## PC P-36:1

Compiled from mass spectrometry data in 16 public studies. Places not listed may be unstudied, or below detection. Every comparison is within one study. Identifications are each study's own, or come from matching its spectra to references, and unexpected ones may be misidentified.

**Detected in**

- blood plasma (Homo sapiens) — 3 studies
- MDA-MB-468 cells (Homo sapiens) — 1 study
- blood serum (Homo sapiens) — 1 study
- BT-549 cells (Homo sapiens) — 1 study
- feces (Homo sapiens) — 1 study
- thyroid (Homo sapiens) — 1 study
- cecum (Mus musculus) — 1 study
- cecum (Mus musculus with Bacteroides thetaiotaomicron) — 1 study
- blood serum (Mus musculus) — 1 study
- ear skin (Mus musculus) — 1 study
- cerebral cortex (Mus musculus) — 1 study
- feces (Mus musculus) — 1 study
- cultured cells (Trypanosoma brucei brucei) — 1 study

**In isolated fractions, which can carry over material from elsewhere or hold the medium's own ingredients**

- blood plasma, HDL (Homo sapiens) — 1 study
- frontal cortex, extracellular vesicles (Homo sapiens) — 1 study

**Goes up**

- Spade vs wild type at 10 weeks [ear skin of mice at 10 weeks of age]: 7.3-fold (n=3)

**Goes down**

- pancreatic cancer vs healthy [human blood plasma]: 1.7-fold (n=104)
- ACSL1 siRNA vs non-targeting siRNA, both with vehicle [human BT-549 breast cancer cells]: 1.6-fold (n=3)
- MMV689028 (0.5 µM, 5 h) vs DMSO [cultured bloodstream-form Trypanosoma brucei brucei strain 427 cells]: 1.6-fold (n=4)
- MMV689029 (0.5 µM, 5 h) vs DMSO [cultured bloodstream-form Trypanosoma brucei brucei strain 427 cells]: 1.7-fold (n=4)